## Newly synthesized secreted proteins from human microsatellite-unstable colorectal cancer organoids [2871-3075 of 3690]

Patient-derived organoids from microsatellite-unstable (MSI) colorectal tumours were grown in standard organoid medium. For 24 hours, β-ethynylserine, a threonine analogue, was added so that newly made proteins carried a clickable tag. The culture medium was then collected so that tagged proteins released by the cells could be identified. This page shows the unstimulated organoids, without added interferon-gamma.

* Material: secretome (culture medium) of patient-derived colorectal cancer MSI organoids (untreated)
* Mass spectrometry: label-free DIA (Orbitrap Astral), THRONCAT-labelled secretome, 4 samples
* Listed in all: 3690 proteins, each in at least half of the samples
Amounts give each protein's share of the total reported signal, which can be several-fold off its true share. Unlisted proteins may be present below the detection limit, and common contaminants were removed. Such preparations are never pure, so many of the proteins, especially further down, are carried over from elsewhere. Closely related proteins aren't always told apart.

2871. KIF23 [Q02241] — 0.67 ppm, seen in 2 of 4, known location: nucleus and cytoplasm
2872. RFNG [Q9Y644] — 0.67 ppm, seen in 3 of 4, known location: Golgi
2873. NHLRC2 [Q8NBF2] — 0.67 ppm, seen in 2 of 4, known location: cytoplasm and cytosol
2874. BCCIP [Q9P287] — 0.67 ppm, seen in 2 of 4, known location: nucleus and cytoplasm
2875. IL17RA [Q96F46] — 0.67 ppm, known location: cell membrane and secreted
2876. TRMT1 [Q9NXH9] — 0.67 ppm, seen in 2 of 4, known location: mitochondrion and nucleus
2877. CHI3L2 [Q15782] — 0.67 ppm, seen in 3 of 4, known location: secreted
2878. IFT25 [Q9Y547] — 0.67 ppm, seen in 2 of 4, known location: cell projection and cilium
2879. PPP1R12A [O14974] — 0.66 ppm, seen in 2 of 4, known location: cytoplasm and cytoskeleton
2880. HMG20A [Q9NP66] — 0.66 ppm, seen in 3 of 4, known location: nucleus
2881. RAVER1 [Q8IY67] — 0.66 ppm, seen in 2 of 4, known location: nucleus and cytoplasm
2882. SPIN1 [Q9Y657] — 0.66 ppm, seen in 3 of 4, known location: nucleus and nucleolus
2883. GEMIN5 [Q8TEQ6] — 0.66 ppm, seen in 2 of 4, known location: nucleus and nucleoplasm
2884. TST [Q16762] — 0.65 ppm, seen in 2 of 4, known location: mitochondrion
2885. PAF1 [Q8N7H5] — 0.65 ppm, seen in 2 of 4, known location: nucleus
2886. POM121/POM121C [Q96HA1] — 0.65 ppm, seen in 2 of 4, known location: nucleus and nuclear pore complex
2887. KDM2A [Q9Y2K7] — 0.65 ppm, seen in 3 of 4, known location: nucleus and nucleoplasm
2888. MED23 [Q9ULK4] — 0.65 ppm, seen in 3 of 4, known location: nucleus
2889. RTF1 [Q92541] — 0.65 ppm, seen in 3 of 4, known location: nucleus and nucleoplasm
2890. WASL [O00401] — 0.64 ppm, seen in 3 of 4, known location: cytoplasm and cytoskeleton
2891. TMED5 [Q9Y3A6] — 0.64 ppm, seen in 3 of 4, known location: endoplasmic reticulum and Golgi
2892. RRP9 [O43818] — 0.64 ppm, seen in 3 of 4, known location: nucleus and nucleolus
2893. RPS10/RPS10P5 [P46783] — 0.63 ppm, seen in 2 of 4, known location: cytoplasm and nucleus
2894. NUP43 [Q8NFH3] — 0.63 ppm, seen in 2 of 4, known location: chromosome and centromere
2895. COASY [Q13057] — 0.63 ppm, seen in 3 of 4, known location: cytoplasm and mitochondrion
2896. VWA8 [A3KMH1] — 0.63 ppm, seen in 2 of 4, known location: mitochondrion and peroxisome
2897. GCNT2 [Q8N0V5] — 0.62 ppm, seen in 2 of 4, known location: Golgi
2898. NSDHL [Q15738] — 0.62 ppm, known location: endoplasmic reticulum and lipid droplet
2899. KEAP1 [Q14145] — 0.62 ppm, seen in 3 of 4, known location: cytoplasm and nucleus
2900. NDUFS1 [P28331] — 0.62 ppm, seen in 3 of 4, known location: mitochondrion
2901. DIS3 [Q9Y2L1] — 0.62 ppm, seen in 3 of 4, known location: cytoplasm and nucleus
2902. PI4KA [P42356] — 0.62 ppm, seen in 2 of 4, known location: cytoplasm and cell membrane
2903. TRMT112 [Q9UI30] — 0.62 ppm, seen in 2 of 4, known location: nucleus and nucleoplasm
2904. SIDT2 [Q8NBJ9] — 0.61 ppm, seen in 2 of 4, known location: lysosome and cell membrane
2905. STARD5 [Q9NSY2] — 0.61 ppm, seen in 2 of 4
2906. SGSH [P51688] — 0.61 ppm, known location: lysosome
2907. TACC1 [O75410] — 0.61 ppm, seen in 2 of 4, known location: cytoplasm and nucleus
2908. TOM1L2 [Q6ZVM7] — 0.61 ppm, seen in 3 of 4
2909. GSDMC [Q9BYG8] — 0.61 ppm, seen in 3 of 4, known location: cytoplasm and cytosol
2910. CSK [P41240] — 0.61 ppm, seen in 2 of 4, known location: cytoplasm and cell membrane
2911. WBP11 [Q9Y2W2] — 0.6 ppm, known location: nucleus and cytoplasm
2912. CIAO2A [Q9H5X1] — 0.6 ppm, seen in 2 of 4, known location: cytoplasm
2913. MAB21L4 [Q08AI8] — 0.6 ppm, seen in 2 of 4
2914. RPL10 [P27635] — 0.6 ppm, seen in 2 of 4, known location: cytoplasm
2915. TOM1 [O60784] — 0.6 ppm, seen in 3 of 4, known location: cytoplasm and endosome membrane
2916. POLR2E [P19388] — 0.6 ppm, seen in 2 of 4, known location: nucleus and nucleolus
2917. PRKACA/PRKACB [P17612] — 0.59 ppm, seen in 2 of 4, known location: cytoplasm and cell membrane
2918. PRAG1 [Q86YV5] — 0.59 ppm, seen in 3 of 4, known location: cytoplasm and cell junction
2919. PPP4R3A [Q6IN85] — 0.59 ppm, seen in 2 of 4, known location: cytoplasm and cytoskeleton
2920. CHST6 [Q9GZX3] — 0.59 ppm, seen in 3 of 4, known location: Golgi
2921. TESC [Q96BS2] — 0.59 ppm, seen in 2 of 4, known location: nucleus and cytoplasm
2922. NPM3 [O75607] — 0.58 ppm, seen in 3 of 4, known location: nucleus and nucleolus
2923. AHCTF1 [Q8WYP5] — 0.58 ppm, seen in 3 of 4, known location: cytoplasm and nucleus
2924. MED15 [Q96RN5] — 0.58 ppm, seen in 2 of 4, known location: cytoplasm and nucleus
2925. SCEL [O95171] — 0.58 ppm, seen in 2 of 4, known location: cytoplasm and membrane
2926. CYFIP1 [Q7L576] — 0.58 ppm, seen in 3 of 4, known location: cytoplasm and perinuclear region
2927. ANKRD17 [O75179] — 0.58 ppm, seen in 2 of 4, known location: cytoplasm and nucleus
2928. TAP1 [Q03518] — 0.58 ppm, seen in 2 of 4, known location: endoplasmic reticulum
2929. FBN1 [P35555] — 0.57 ppm, seen in 3 of 4, known location: secreted and extracellular space
2930. RNF126 [Q9BV68] — 0.57 ppm, seen in 3 of 4, known location: cytoplasm and nucleus
2931. C6orf132 [Q5T0Z8] — 0.57 ppm, seen in 3 of 4
2932. TMEM59 [Q9BXS4] — 0.57 ppm, seen in 3 of 4, known location: late endosome membrane and lysosome
2933. CDH24 [Q86UP0] — 0.57 ppm, seen in 2 of 4, known location: cell membrane
2934. RIPK1 [Q13546] — 0.57 ppm, seen in 2 of 4, known location: cytoplasm and cell membrane
2935. EEFSEC [P57772] — 0.57 ppm, seen in 2 of 4, known location: cytoplasm and nucleus
2936. ARFGAP2 [Q8N6H7] — 0.57 ppm, seen in 2 of 4, known location: cytoplasm and Golgi
2937. SNCA [P37840] — 0.57 ppm, seen in 2 of 4, known location: cytoplasm and membrane
2938. NFASC [O94856] — 0.57 ppm, seen in 3 of 4, known location: cell membrane and cell junction
2939. ARHGEF7 [Q14155] — 0.56 ppm, seen in 2 of 4, known location: cell junction and focal adhesion
2940. NTN1 [O95631] — 0.56 ppm, seen in 3 of 4, known location: secreted and cytoplasm
2941. HYI [Q5T013] — 0.56 ppm, seen in 2 of 4
2942. NEDD4L [Q96PU5] — 0.56 ppm, seen in 3 of 4, known location: cytoplasm and Golgi
2943. POLE4 [Q9NR33] — 0.56 ppm, seen in 2 of 4, known location: nucleus
2944. BCAT2 [O15382] — 0.56 ppm, seen in 2 of 4, known location: mitochondrion
2945. CASP2 [P42575] — 0.56 ppm, seen in 2 of 4
2946. USH1C [Q9Y6N9] — 0.56 ppm, seen in 2 of 4, known location: cytoplasm and cytosol
2947. H2BC11/H2BC26 [P06899] — 0.56 ppm, seen in 3 of 4, known location: nucleus and chromosome
2948. ZMIZ1/ZMIZ2 [Q9ULJ6] — 0.56 ppm, seen in 3 of 4, known location: nucleus and nucleoplasm
2949. BRK1 [Q8WUW1] — 0.55 ppm, seen in 2 of 4, known location: cytoplasm and cytoskeleton
2950. SAP130 [Q9H0E3] — 0.55 ppm, seen in 3 of 4, known location: nucleus
2951. DUSP23 [Q9BVJ7] — 0.55 ppm, seen in 2 of 4, known location: cytoplasm and cytosol
2952. FBLN5 [Q9UBX5] — 0.54 ppm, seen in 3 of 4, known location: secreted and extracellular space
2953. CXCL17 [Q6UXB2] — 0.54 ppm, seen in 2 of 4, known location: secreted
2954. METTL26 [Q96S19] — 0.54 ppm, seen in 3 of 4
2955. ITSN1 [Q15811] — 0.54 ppm, seen in 3 of 4, known location: endomembrane system and synapse
2956. PPIF [P30405] — 0.54 ppm, seen in 2 of 4, known location: mitochondrion
2957. OGFOD3 [Q6PK18] — 0.54 ppm, known location: membrane
2958. POLR2H [P52434] — 0.53 ppm, seen in 3 of 4, known location: nucleus and nucleolus
2959. CD2BP2 [O95400] — 0.53 ppm, seen in 2 of 4, known location: cytoplasm and nucleus
2960. TK1 [P04183] — 0.53 ppm, seen in 3 of 4, known location: cytoplasm
2961. HDGFL2 [Q7Z4V5] — 0.53 ppm, seen in 3 of 4, known location: nucleus and cytoplasm
2962. LRP2 [P98164] — 0.53 ppm, seen in 3 of 4, known location: apical cell membrane and endosome lumen
2963. CCNH [P51946] — 0.53 ppm, seen in 2 of 4, known location: nucleus
2964. KDM1A [O60341] — 0.53 ppm, seen in 2 of 4, known location: nucleus and chromosome
2965. CLPTM1 [O96005] — 0.52 ppm, seen in 2 of 4, known location: membrane
2966. P4HA2 [O15460] — 0.52 ppm, seen in 2 of 4, known location: endoplasmic reticulum
2967. LGI3 [Q8N145] — 0.52 ppm, seen in 2 of 4, known location: secreted and cytoplasmic vesicle
2968. GLTPD2 [A6NH11] — 0.52 ppm
2969. ARL2 [P36404] — 0.51 ppm, seen in 3 of 4, known location: mitochondrion and cytoplasm
2970. CUL4B [Q13620] — 0.51 ppm, seen in 3 of 4, known location: cytoplasm and nucleus
2971. RIOX2 [Q8IUF8] — 0.51 ppm, seen in 2 of 4, known location: nucleus and nucleolus
2972. RABL6 [Q3YEC7] — 0.51 ppm, seen in 3 of 4, known location: cytoplasm and nucleus
2973. PRB4 [P10163] — 0.51 ppm, seen in 2 of 4, known location: secreted
2974. PLEKHA6 [Q9Y2H5] — 0.51 ppm, seen in 2 of 4
2975. GATAD2B [Q8WXI9] — 0.51 ppm, seen in 3 of 4, known location: nucleus and chromosome
2976. VWA5A [O00534] — 0.5 ppm
2977. LSAMP [Q13449] — 0.5 ppm, seen in 2 of 4, known location: cell membrane
2978. JUND [P17535] — 0.49 ppm, seen in 2 of 4, known location: nucleus
2979. DCTN6 [O00399] — 0.49 ppm, seen in 2 of 4, known location: cytoplasm and cytoskeleton
2980. MORC3 [Q14149] — 0.49 ppm, seen in 3 of 4, known location: nucleus and nucleoplasm
2981. RBBP5 [Q15291] — 0.49 ppm, seen in 2 of 4, known location: nucleus
2982. PKN2 [Q16513] — 0.49 ppm, seen in 2 of 4, known location: cytoplasm and nucleus
2983. PPM1A [P35813] — 0.49 ppm, seen in 3 of 4, known location: nucleus and cytoplasm
2984. PLCG1 [P19174] — 0.49 ppm, seen in 3 of 4, known location: cell projection and lamellipodium
2985. EFNA4 [P52798] — 0.49 ppm, known location: cell membrane and secreted
2986. IL18 [Q14116] — 0.49 ppm, seen in 3 of 4, known location: cytoplasm and cytosol
2987. CPSF1 [Q10570] — 0.49 ppm, seen in 3 of 4, known location: nucleus and nucleoplasm
2988. FLYWCH2 [Q96CP2] — 0.49 ppm, seen in 2 of 4
2989. COMT [P21964] — 0.49 ppm, seen in 2 of 4, known location: cytoplasm and cell membrane
2990. IGSF9B [Q9UPX0] — 0.48 ppm, seen in 2 of 4, known location: postsynaptic cell membrane and postsynaptic density
2991. PMVK [Q15126] — 0.48 ppm, seen in 2 of 4, known location: cytoplasm and cytosol
2992. SLC38A10 [Q9HBR0] — 0.48 ppm, known location: membrane
2993. CA13 [Q8N1Q1] — 0.48 ppm, seen in 2 of 4
2994. CDCA3 [Q99618] — 0.48 ppm, seen in 2 of 4, known location: cytoplasm and cytosol
2995. NMD3 [Q96D46] — 0.48 ppm, seen in 3 of 4, known location: cytoplasm and nucleus
2996. SCLY [Q96I15] — 0.48 ppm, seen in 2 of 4, known location: cytoplasm and cytosol
2997. DPH5 [Q9H2P9] — 0.47 ppm, seen in 2 of 4
2998. STX3 [Q13277] — 0.47 ppm, seen in 3 of 4, known location: apical cell membrane and nucleus
2999. ERN2 [Q76MJ5] — 0.46 ppm, seen in 2 of 4, known location: endoplasmic reticulum
3000. DPP9 [Q86TI2] — 0.46 ppm, seen in 2 of 4, known location: cytoplasm and cytosol
3001. BAMBI [Q13145] — 0.46 ppm, seen in 2 of 4, known location: membrane
3002. NCDN [Q9UBB6] — 0.46 ppm, seen in 3 of 4, known location: cytoplasm and cytosol
3003. EPS8L3 [Q8TE67] — 0.46 ppm, seen in 2 of 4, known location: cytoplasm
3004. OGA [O60502] — 0.46 ppm, seen in 2 of 4, known location: nucleus and cytoplasm
3005. DDX19A/DDX19B [Q9NUU7] — 0.46 ppm, seen in 2 of 4, known location: cytoplasm and nucleus
3006. PDE6D [O43924] — 0.46 ppm, seen in 2 of 4, known location: cytoplasm and cytosol
3007. MMP28 [Q9H239] — 0.46 ppm, seen in 2 of 4, known location: secreted and extracellular space
3008. YAP1 [P46937] — 0.46 ppm, seen in 2 of 4, known location: cytoplasm and nucleus
3009. NUP93 [Q8N1F7] — 0.46 ppm, seen in 2 of 4, known location: nucleus and nuclear pore complex
3010. NSMAF [Q92636] — 0.46 ppm, seen in 3 of 4
3011. CHP1 [Q99653] — 0.46 ppm, known location: nucleus and cytoplasm
3012. FCHSD1 [Q86WN1] — 0.45 ppm, seen in 2 of 4, known location: cytoplasm and perikaryon
3013. ALG13 [Q9NP73] — 0.45 ppm, seen in 3 of 4, known location: endoplasmic reticulum
3014. LGALS8 [O00214] — 0.45 ppm, seen in 2 of 4, known location: cytoplasmic vesicle and cytoplasm
3015. STAM2 [O75886] — 0.44 ppm, known location: cytoplasm and early endosome membrane
3016. GEMIN6 [Q8WXD5] — 0.44 ppm, seen in 2 of 4, known location: nucleus and nucleoplasm
3017. SF3B6 [Q9Y3B4] — 0.44 ppm, seen in 2 of 4, known location: nucleus
3018. SNAPIN [O95295] — 0.44 ppm, seen in 2 of 4, known location: membrane and cytoplasm
3019. RSL1D1 [O76021] — 0.44 ppm, seen in 3 of 4, known location: nucleus and nucleolus
3020. BLNK [Q8WV28] — 0.44 ppm, seen in 2 of 4, known location: cytoplasm and cell membrane
3021. SETD3 [Q86TU7] — 0.44 ppm, seen in 2 of 4, known location: cytoplasm and nucleus
3022. SNX3 [O60493] — 0.44 ppm, seen in 3 of 4, known location: early endosome and cytoplasmic vesicle
3023. RBM5 [P52756] — 0.43 ppm, seen in 2 of 4, known location: nucleus
3024. SPR [P35270] — 0.43 ppm, seen in 2 of 4, known location: cytoplasm
3025. PLEKHA7 [Q6IQ23] — 0.43 ppm, seen in 2 of 4, known location: cell junction and adherens junction
3026. CIAO1 [O76071] — 0.43 ppm, seen in 2 of 4, known location: cytoplasm
3027. MPHOSPH10 [O00566] — 0.43 ppm, seen in 2 of 4, known location: nucleus and nucleolus
3028. COL17A1 [Q9UMD9] — 0.43 ppm, seen in 2 of 4, known location: cell junction and hemidesmosome
3029. GALE [Q14376] — 0.43 ppm, seen in 2 of 4
3030. MERTK [Q12866] — 0.43 ppm, seen in 2 of 4, known location: cell membrane
3031. CSNK2B [P67870] — 0.43 ppm, seen in 3 of 4, known location: nucleus
3032. LIMA1 [Q9UHB6] — 0.43 ppm, seen in 2 of 4, known location: cytoplasm and cell junction
3033. GPKOW [Q92917] — 0.43 ppm, seen in 3 of 4, known location: nucleus
3034. NHSL3 [Q9P206] — 0.43 ppm, seen in 3 of 4
3035. SMARCA4 [P51532] — 0.43 ppm, known location: nucleus
3036. PARD3 [Q8TEW0] — 0.43 ppm, seen in 2 of 4, known location: cytoplasm and endomembrane system
3037. GDF11 [O95390] — 0.43 ppm, seen in 2 of 4, known location: secreted
3038. PEX19 [P40855] — 0.42 ppm, seen in 2 of 4, known location: cytoplasm and peroxisome
3039. FUT2 [Q10981] — 0.42 ppm, seen in 2 of 4, known location: Golgi
3040. RDH13 [Q8NBN7] — 0.42 ppm, seen in 2 of 4, known location: mitochondrion
3041. CDC42EP1 [Q00587] — 0.42 ppm, seen in 2 of 4, known location: endomembrane system and cytoplasm
3042. HID1 [Q8IV36] — 0.42 ppm, seen in 2 of 4, known location: cytoplasm and Golgi
3043. HTRA2 [O43464] — 0.42 ppm, seen in 3 of 4, known location: mitochondrion and endoplasmic reticulum
3044. CNOT3 [O75175] — 0.42 ppm, seen in 2 of 4, known location: cytoplasm and nucleus
3045. KIAA2013 [Q8IYS2] — 0.41 ppm, seen in 3 of 4, known location: membrane
3046. PTPN23 [Q9H3S7] — 0.41 ppm, seen in 2 of 4, known location: nucleus and cytoplasm
3047. MAPRE3 [Q9UPY8] — 0.41 ppm, seen in 2 of 4, known location: cytoplasm and cytoskeleton
3048. DOHH [Q9BU89] — 0.41 ppm, seen in 3 of 4
3049. ZFAND5 [O76080] — 0.41 ppm, seen in 2 of 4, known location: cytoplasm
3050. AKR7A3 [O95154] — 0.41 ppm, seen in 2 of 4, known location: cytoplasm
3051. PLPBP [O94903] — 0.41 ppm, seen in 2 of 4
3052. CELF1 [Q92879] — 0.41 ppm, seen in 3 of 4, known location: nucleus and cytoplasm
3053. EFEMP1 [Q12805] — 0.41 ppm, known location: secreted and extracellular space
3054. PTRHD1 [Q6GMV3] — 0.4 ppm, seen in 3 of 4
3055. UBE4A [Q14139] — 0.4 ppm, seen in 3 of 4, known location: cytoplasm
3056. TMTC3 [Q6ZXV5] — 0.4 ppm, seen in 3 of 4, known location: membrane and endoplasmic reticulum
3057. ENPP2 [Q13822] — 0.4 ppm, seen in 3 of 4, known location: secreted
3058. STAMBPL1 [Q96FJ0] — 0.4 ppm, seen in 2 of 4
3059. PPP1R14B [Q96C90] — 0.4 ppm, seen in 2 of 4, known location: cytoplasm
3060. CDK6 [Q00534] — 0.4 ppm, seen in 3 of 4, known location: cytoplasm and nucleus
3061. PXYLP1 [Q8TE99] — 0.4 ppm, seen in 2 of 4, known location: Golgi
3062. ACAD9 [Q9H845] — 0.4 ppm, seen in 2 of 4, known location: mitochondrion
3063. INTS13 [Q9NVM9] — 0.4 ppm, seen in 3 of 4, known location: nucleus and cytoplasm
3064. METTL14 [Q9HCE5] — 0.39 ppm, seen in 2 of 4, known location: nucleus
3065. KDM5C/KDM5D [P41229] — 0.39 ppm, seen in 2 of 4, known location: nucleus
3066. PCYT2 [Q99447] — 0.39 ppm, seen in 2 of 4
3067. FKBP11 [Q9NYL4] — 0.39 ppm, known location: membrane
3068. CHMP4A [Q9BY43] — 0.39 ppm, seen in 2 of 4, known location: cytoplasmic vesicle membrane and late endosome membrane
3069. AKT1S1 [Q96B36] — 0.39 ppm, seen in 2 of 4, known location: cytoplasm and cytosol
3070. KIF2A [O00139] — 0.39 ppm, seen in 2 of 4, known location: cytoplasm and cytoskeleton
3071. MAP1S [Q66K74] — 0.39 ppm, seen in 2 of 4, known location: nucleus and cytoplasm
3072. METAP1 [P53582] — 0.39 ppm, seen in 2 of 4, known location: cytoplasm
3073. STT3B [Q8TCJ2] — 0.39 ppm, seen in 2 of 4, known location: endoplasmic reticulum
3074. STARD7 [Q9NQZ5] — 0.39 ppm, seen in 2 of 4, known location: mitochondrion
3075. TMX3 [Q96JJ7] — 0.38 ppm, seen in 3 of 4, known location: endoplasmic reticulum